== Homo sapiens OSBPL11 Oxysterol-binding protein-related protein 11 (entries 1 to 258 of 516) ==

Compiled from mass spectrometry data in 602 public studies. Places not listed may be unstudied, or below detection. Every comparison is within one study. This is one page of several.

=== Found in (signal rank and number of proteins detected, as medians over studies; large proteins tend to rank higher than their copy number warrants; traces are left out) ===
* NCI-H292 cells  no. 370 of 6000 (1 study)
* HEK293 Flp-In cells  no. 700 of 8400 (1 study)
* head and neck squamous cell carcinoma tumor  no. 1400 of 9200 (1 study)
* glioma stem cells  no. 1400 of 7000 (3 studies, 1200 to 3500)
* 1321N1 cells  no. 2100 of 11000 (1 study)
* NCI-H660 cells  no. 2000 of 9500 (1 study)
* HMC3 cells  no. 1900 of 8200 (1 study)
* Flp-In 293 cells  no. 1800 of 7700 (1 study)
* CHME3 cells  no. 1300 of 3800 (1 study)
* SCaBER cells  no. 1600 of 5400 (1 study)
* HCCLM3 cells  no. 1700 of 5800 (1 study)
* SK-MEL-28 cells  no. 2400 of 11000 (1 study)
* D283 Med cells  no. 2300 of 9600 (1 study)
* blood platelets  no. 1500 of 4100 (1 study)
* glioblastoma stem cells  no. 1400 of 3400 (1 study)
* SKOV3-IP1 cells  no. 1900 of 6300 (1 study)
* MNT-1 cells  no. 1900 of 5800 (2 studies, 1800 to 2000)
* OVCAR-8 cells  no. 2000 of 6300 (2 studies, 1900 to 2100)
* renal proximal tubular epithelial cells (Homo sapiens with BK polyomavirus)  no. 2200 of 7500 (1 study)
* microglia  no. 2100 of 7200 (1 study)
* Ewing sarcoma cells  no. 2200 of 7300 (1 study)
* adipocytes  no. 1400 of 3000 (1 study)
* LM2 cells  no. 2200 of 7400 (1 study)
* SK-MEL-147 cells  no. 2300 of 8000 (1 study)
* renal proximal tubular epithelial cells  no. 2300 of 7500 (1 study)
* JJN-3 cells  no. 2400 of 8400 (1 study)
* cervical squamous cell carcinoma cells  no. 2100 of 6300 (1 study)
* urothelial cells  no. 2400 of 7500 (1 study)
* CA1 region of hippocampus  no. 2000 of 5300 (1 study)
* urothelial cells (Homo sapiens with BK polyomavirus)  no. 2400 of 7500 (1 study)
* iPSC-derived macrophages  no. 2000 of 5300 (3 studies, 1200 to 2000)
* low-grade serous ovarian cancer cells  no. 1600 of 3400 (1 study)
* U-87 MG cells  no. 2500 of 7900 (2 studies, 1900 to 3000)
* COR-L24 cells  no. 2600 of 8500 (1 study)
* MOLT-4 cells  no. 2100 of 5600 (2 studies, 1900 to 2300)
* Panc 10.05 cells  no. 2100 of 5500 (1 study)
* HT-1080 cells  no. 2500 of 8200 (3 studies, 2100 to 2700)
* A431 cells  no. 2500 of 8000 (2 studies, 2300 to 2800)
* SaOS-2 cells  no. 2400 of 7000 (1 study)
* cardiac organoids  no. 2300 of 6600 (1 study)
* BT-20 cells  no. 2600 of 8100 (1 study)
* NCI-H1975 cells  no. 2600 of 7900 (1 study)
* monocytes (Homo sapiens with Zika virus)  no. 1600 of 2800 (1 study)
* KBM-7 cells  no. 2600 of 7500 (1 study)
* tonsil  no. 2100 of 5000 (1 study)
* pancreatic stellate cells  no. 2000 of 4200 (1 study)
* induced hepatocytes  no. 2300 of 5900 (1 study)
* HMy2.C1R cells  no. 2700 of 7700 (1 study)
* BLM cells  no. 2700 of 7700 (1 study)
* DAOY cells  no. 2400 of 5900 (2 studies, 2100 to 2700)
* OCI-Ly1 cells  no. 2800 of 7900 (1 study)
* 293T cells (Homo sapiens with Severe acute respiratory syndrome coronavirus 2)  no. 2700 of 7600 (1 study)
* HaCaT cells (Homo sapiens with Human alphaherpesvirus 1)  no. 2400 of 5800 (1 study)
* umbilical vein endothelial cells  no. 2600 of 6500 (1 study)
* Hep3B2.1-7 cells  no. 2600 of 6600 (1 study)
* 293T cells  no. 2300 of 5400 (2 studies, 1900 to 2800)
* GAMG cells  no. 2700 of 7000 (2 studies, 2500 to 2900)
* monocyte-derived mature dendritic cells (Homo sapiens with Human alphaherpesvirus 2)  no. 2000 of 3900 (1 study)
* OVSAHO cells  no. 2300 of 5000 (1 study)
* SiHa cells (Homo sapiens with Human papillomavirus type 16)  no. 2000 of 3900 (1 study)
* HEK293T cells  no. 2500 of 5800 (35 studies, middle half 2200 to 2800)
* monocyte-derived macrophages  no. 2500 of 5700 (6 studies, 930 to 4600)
* hepatic progenitor cells  no. 1900 of 3400 (1 study)
* NALM-6 cells  no. 2900 of 8100 (1 study)
* H4 cells  no. 2300 of 5100 (1 study)
* Flp-In T-REx 293 cells  no. 3000 of 8300 (1 study)
* placenta barrier model  no. 2800 of 7000 (1 study)
* KARPAS-45 cells  no. 1900 of 3400 (1 study)
* MO3.13 cells  no. 1900 of 3200 (1 study)
* A549 cells (Homo sapiens with Simian adenovirus Y25 with Severe acute respiratory syndrome coronavirus 2)  no. 2600 of 6400 (1 study)
* NCI-H929 cells  no. 3100 of 8500 (1 study)
* ovarian clear cell carcinoma cells  no. 2600 of 6100 (1 study)
* EGI-1 cells  no. 2500 of 5800 (1 study)
* iPSC-derived neurons  no. 2700 of 6600 (5 studies, 2200 to 4100)
* memory T cells  no. 2500 of 5500 (1 study)
* Jurkat cells  no. 2700 of 6500 (13 studies, middle half 2200 to 2800)
* neutrophils  no. 1900 of 3200 (3 studies, 1800 to 2400)
* LOUCY cells  no. 2000 of 3600 (1 study)
* macrophages  no. 2100 of 3900 (1 study)
* NT2-D1 cells  no. 2300 of 4800 (1 study)
* OVCAR-3 cells  no. 3100 of 8700 (2 studies, 2000 to 4300)
* C-28/I2 cells  no. 2100 of 3800 (1 study)
* Huh7 cells (Homo sapiens with Severe acute respiratory syndrome coronavirus 2)  no. 3000 of 7600 (1 study)
* iPSC-derived midbrain progenitor cells  no. 2800 of 6700 (1 study)
* H1299 cells  no. 3000 of 7500 (2 studies, 1800 to 4100)
* iPSC-derived microglia  no. 2800 of 6700 (2 studies, 2700 to 2900)
* SNU-423 cells  no. 2800 of 6600 (1 study)
* HEK293A cells  no. 2300 of 4400 (1 study)
* HEK293 cells  no. 2900 of 7000 (34 studies, middle half 2200 to 3400)
* A673 cells  no. 2600 of 5900 (2 studies, 2200 to 3100)
* PEER cells  no. 2000 of 3400 (1 study)
* substantia nigra  no. 2500 of 5200 (1 study)
* colon cancer cells  no. 2700 of 6100 (1 study)
* LM3 cells  no. 2500 of 5300 (1 study)
* P12-ICHIKAWA cells  no. 2000 of 3300 (1 study)
* UM-UC-3 cells  no. 2200 of 4100 (2 studies, 1900 to 2600)
* glioblastoma cells  no. 3200 of 8700 (2 studies, 2500 to 4000)
* U2OS cells  no. 2900 of 6700 (10 studies, middle half 2100 to 3200)
* monocytes  no. 2000 of 3400 (2 studies, 1700 to 2400)
* LX-2 cells  no. 3000 of 7300 (2 studies, 2200 to 3800)
* T24 cells  no. 3100 of 7700 (2 studies, 2700 to 3500)
* anterior lens capsule  no. 2600 of 5500 (1 study)
* BxPC-3 cells  no. 2000 of 3400 (2 studies, 2000 to 2100)
* HAP1 cells  no. 3000 of 7100 (9 studies, middle half 2500 to 3400)
* SW1990 cells  no. 3000 of 7000 (1 study)
* synovial membrane  no. 2900 of 7000 (1 study)
* HaCaT cells  no. 3200 of 8400 (3 studies, 2300 to 3600)
* SW480 cells  no. 3200 of 8200 (4 studies, 2100 to 4600)
* AC16 cells  no. 2800 of 6500 (2 studies, 2800 to 2900)
* ARPE-19 cells  no. 2900 of 6600 (2 studies, 2400 to 3300)
* fibroblasts (Homo sapiens with Murine respirovirus)  no. 3000 of 7300 (1 study)
* NCH82 cells  no. 1800 of 2600 (1 study)
* JHOC-5 cells  no. 2900 of 6900 (2 studies, 2900 to 3000)
* hTERT RPE-1 cells  no. 3200 of 7800 (2 studies, 1800 to 4500)
* QBI-293 cells  no. 3000 of 7000 (1 study)
* iPSC-derived cardiomyocytes  no. 2900 of 6400 (4 studies, 2400 to 3800)
* T-REx-293 cells  no. 3000 of 7100 (2 studies, 1800 to 4200)
* HCT-15 cells  no. 2600 of 5400 (1 study)
* giant cell tumor of bone cells  no. 3000 of 7000 (1 study)
* ALL-SIL cells  no. 2100 of 3300 (1 study)
* TIG-3 cells  no. 3000 of 6700 (1 study)
* frontal cortex  no. 2200 of 3700 (1 study)
* kidney tubular epithelial cells  no. 3500 of 9200 (1 study)
* bone marrow mesenchymal stem cells  no. 3100 of 7100 (1 study)
* lung  no. 3600 of 9800 (2 studies, 2500 to 4700)
* Caco-2 cells  no. 3100 of 7100 (2 studies, 2100 to 4000)
* HEK293T cells (Homo sapiens with Severe acute respiratory syndrome coronavirus 2)  no. 2600 of 5200 (1 study)
* CCRF-CEM cells  no. 2200 of 3600 (1 study)
* fibroblasts  no. 3100 of 7300 (3 studies, 3000 to 3100)
* MM.1S cells  no. 3000 of 6800 (5 studies, 2700 to 3800)
* RCC4 cells  no. 2900 of 6300 (1 study)
* BT-474 cells  no. 3300 of 8000 (2 studies, 3000 to 3500)
* A549 cells (Homo sapiens with Human adenovirus C serotype 5)  no. 2700 of 5600 (1 study)
* RPE-1 cells  no. 2500 of 4600 (1 study)
* skeletal muscle  no. 2400 of 4400 (2 studies, 2400 to 2500)
* HCT116 cells  no. 3000 of 6700 (17 studies, middle half 2800 to 3700)
* HPAC cells  no. 2900 of 6100 (1 study)
* skin fibroblasts  no. 2400 of 4300 (6 studies, 1800 to 5500)
* KM12 cells  no. 2400 of 4300 (1 study)
* cultured adipocytes  no. 2900 of 6000 (1 study)
* 143B cells  no. 2500 of 4500 (1 study)
* blood neutrophils  no. 2400 of 4000 (6 studies, 1800 to 2600)
* A1847 cells  no. 2500 of 4400 (1 study)
* skin organoid epidermis  no. 3200 of 7100 (1 study)
* iPSC-derived neural cells  no. 3400 of 8300 (1 study)
* MOLT-16 cells  no. 2200 of 3400 (1 study)
* prostate cancer cells  no. 3700 of 9600 (1 study)
* MDA-MB-468 cells  no. 3100 of 6700 (3 studies, 1900 to 3900)
* HFFF2 cells (Homo sapiens with Human betaherpesvirus 5)  no. 3100 of 6800 (1 study)
* pancreatic cancer cells  no. 3200 of 7000 (2 studies, 3100 to 3300)
* cultured cancer cells  no. 3500 of 8300 (1 study)
* trophoblast stem cells  no. 2800 of 5200 (2 studies, 2500 to 3000)
* cancer cell lines  no. 3200 of 6900 (2 studies, 2800 to 3600)
* osteosarcoma cells  no. 3200 of 7100 (1 study)
* cancer-associated fibroblasts  no. 3100 of 6400 (1 study)
* lymphoma cell lines  no. 3700 of 9100 (1 study)
* HFFF2 cells  no. 3100 of 6700 (1 study)
* MCF7-TR cells  no. 2200 of 3100 (1 study)
* RKO cells  no. 3200 of 7000 (5 studies, 2600 to 4600)
* embryonic stem cells  no. 3500 of 8100 (4 studies, 2800 to 4200)
* MFM223 and MDA-MB-231 cells  no. 3200 of 6900 (1 study)
* NIH:OVCAR-3 cells  no. 2700 of 4900 (1 study)
* U251 cells  no. 3200 of 6600 (2 studies, 2700 to 3600)
* Panc-1 cells  no. 3100 of 6600 (5 studies, 1800 to 3600)
* SK-N-SH cells (Homo sapiens with Severe acute respiratory syndrome coronavirus 2)  no. 2700 of 4600 (1 study)
* T-ALL cells  no. 3400 of 7500 (1 study)
* A549 cells (Homo sapiens with Influenza A virus)  no. 3700 of 8600 (3 studies, 1300 to 4100)
* fibroblasts (Homo sapiens with human cytomegalovirus)  no. 3200 of 6600 (1 study)
* cortical organoids  no. 2700 of 4700 (2 studies, 2000 to 3400)
* iPSC-derived cardioids  no. 2700 of 4600 (1 study)
* Hs 578T cells  no. 3000 of 5600 (2 studies, 2400 to 3600)
* granulosa cells  no. 2300 of 3400 (1 study)
* testis  no. 3000 of 5700 (1 study)
* osteoblasts  no. 3300 of 7100 (1 study)
* metastatic pancreatic ductal adenocarcinoma tumor  no. 3300 of 7000 (1 study)
* DLD-1 cells  no. 3800 of 8900 (3 studies, 3200 to 4300)
* brain  no. 3000 of 5700 (2 studies, 2500 to 3600)
* KM12L4a cells  no. 3000 of 5600 (1 study)
* JeKo-1 cells  no. 3000 of 5500 (1 study)
* cholangiocytes  no. 3500 of 7500 (1 study)
* lung microvascular endothelial cells  no. 2700 of 4600 (1 study)
* trophectoderm-like cells  no. 3800 of 8600 (1 study)
* RPMI-8226 cells  no. 3200 of 6200 (2 studies, 2700 to 3700)
* differentiated neural progenitor cells  no. 3100 of 5900 (1 study)
* SEM cells  no. 3700 of 8100 (1 study)
* tumor  no. 3200 of 6200 (1 study)
* colorectal cancer organoids  no. 3300 of 6400 (1 study)
* RS4;11 cells  no. 3100 of 5800 (1 study)
* NCI-H2030 cells  no. 3300 of 6500 (2 studies, 3100 to 3500)
* GP2d cells  no. 3200 of 6200 (1 study)
* SK-OV-3 cells  no. 2700 of 4400 (2 studies, 2400 to 3000)
* colorectal tumor  no. 4100 of 10000 (1 study)
* PSN1 cells  no. 3900 of 8900 (1 study)
* A2780 cells  no. 3600 of 7600 (2 studies, 3000 to 4200)
* MIA PaCa-2 cells  no. 3200 of 6100 (7 studies, 1800 to 4000)
* naive pluripotent stem cells  no. 2700 of 4300 (1 study)
* organotypic epidermis  no. 3400 of 6700 (1 study)
* HFF-1 cells  no. 3400 of 6500 (2 studies, 2700 to 4000)
* SUM159PT cells  no. 3400 of 6400 (3 studies, 2900 to 3700)
* Ishikawa cells  no. 3500 of 6800 (1 study)
* iPSC-derived astrocytes (Homo sapiens with JC polyomavirus)  no. 3700 of 7600 (1 study)
* MCF-7 cells  no. 3600 of 7200 (15 studies, middle half 3000 to 4200)
* LS1034 cells  no. 3800 of 7900 (1 study)
* Ramos cells  no. 3200 of 5500 (4 studies, 1900 to 4100)
* cardiac fibroblasts  no. 2700 of 3900 (1 study)
* induced pluripotent stem cells  no. 3800 of 7800 (12 studies, middle half 3300 to 4200)
* bone marrow plasma cells  no. 3300 of 5900 (1 study)
* HUVEC  no. 3700 of 7500 (4 studies, 2800 to 5800)
* iPSC-derived retinal pigment epithelium  no. 3700 of 7600 (1 study)
* intestinal organoid monolayers (Homo sapiens with microbial community)  no. 3400 of 6300 (1 study)
* mature monocyte-derived dendritic cells (Homo sapiens with human herpesvirus 2)  no. 2600 of 3800 (1 study)
* lentoid bodies  no. 4000 of 8700 (1 study)
* intermediate monocytes  no. 2800 of 4100 (1 study)
* skin  no. 3200 of 5400 (1 study)
* MDA-MB-415 cells  no. 2700 of 4000 (1 study)
* KYSE-270 cells  no. 3900 of 8300 (1 study)
* mesenchymal stem cells  no. 3700 of 7200 (2 studies, 3200 to 4100)
* BJ-5ta cells  no. 3500 of 6400 (1 study)
* THP-1 macrophages (Homo sapiens with Vaccinia virus)  no. 3700 of 7200 (1 study)
* 451Lu cells  no. 2700 of 4000 (1 study)
* lung tumor  no. 3600 of 6800 (2 studies, 3000 to 4200)
* CD8+ CAR-T cells  no. 3500 of 6400 (1 study)
* MEG-01 cells  no. 3800 of 7400 (1 study)
* A549 cells  no. 3800 of 7400 (14 studies, middle half 3300 to 3900)
* induced neurons  no. 3900 of 8100 (2 studies, 3800 to 4100)
* BT40 cells  no. 3000 of 4600 (1 study)
* WaGa cells (Homo sapiens with Merkel cell polyomavirus)  no. 2800 of 4200 (1 study)
* pancreatic duct-like organoids  no. 3200 of 5200 (2 studies, 2800 to 3500)
* luminal progenitor cells  no. 3400 of 5800 (1 study)
* 1BR3-hTERT cells  no. 3800 of 7400 (1 study)
* Huh7 cells  no. 3800 of 7500 (8 studies, middle half 3300 to 4200)
* PC-3 cells  no. 3700 of 7200 (6 studies, 2600 to 4500)
* neural progenitor cells  no. 3800 of 7500 (2 studies, 3200 to 4500)
* heart left ventricle  no. 3600 of 6800 (2 studies, 3400 to 3900)
* colon  no. 3100 of 4800 (1 study)
* Huh7 xenograft tumor (Homo sapiens with Mus musculus)  no. 2900 of 4400 (1 study)
* SH-SY5Y cells  no. 3900 of 7500 (9 studies, middle half 3700 to 4000)
* SD-1 cells  no. 3400 of 5700 (1 study)
* A375 cells  no. 3500 of 6200 (9 studies, middle half 2500 to 3800)
* liver  no. 3200 of 5200 (8 studies, middle half 3100 to 3700)
* pleura  no. 3300 of 5500 (1 study)
* ovarian tumor  no. 4000 of 8100 (2 studies, 3200 to 4900)
* K562 cells  no. 3900 of 7700 (9 studies, middle half 3600 to 4300)
* T cells  no. 3000 of 4400 (1 study)
* HT-29 cells  no. 4100 of 8300 (4 studies, 3000 to 4600)
* dentate gyrus  no. 3100 of 4900 (1 study)
* MD55A3 cells  no. 3900 of 7700 (1 study)
* OE33 cells  no. 3300 of 5500 (1 study)
* hepatic stellate cells  no. 3600 of 6400 (1 study)
* OECM-1 cells  no. 3700 of 6700 (1 study)
* NCI-H1568 cells  no. 3800 of 7200 (1 study)
* hepatocytes  no. 3300 of 5200 (2 studies, 3000 to 3600)
* HLE-B3 cells  no. 3100 of 4600 (1 study)
* HepG2 cells  no. 3900 of 7400 (14 studies, middle half 3000 to 4300)
* A549-ACE2 cells (Homo sapiens with Severe acute respiratory syndrome coronavirus 2)  no. 3300 of 5200 (3 studies, 2600 to 4300)
* MCF10A cells  no. 3900 of 7400 (3 studies, 3800 to 4800)
* SK-N-BE(2) cells  no. 3700 of 6600 (2 studies, 3500 to 3800)
* CD4+ T cells  no. 4000 of 7700 (2 studies, 3000 to 5000)